# Neurospora crassa Aldehyde dehydrogenase (NCU00378) [Q7RYT1]

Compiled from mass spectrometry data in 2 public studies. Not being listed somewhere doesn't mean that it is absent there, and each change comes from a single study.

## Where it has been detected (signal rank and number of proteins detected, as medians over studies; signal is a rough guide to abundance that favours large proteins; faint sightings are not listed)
mycelium; #490 of 3600 (1 study)
conidia; #520 of 3600 (1 study)
cultured cells; #1300 of 2800 (1 study)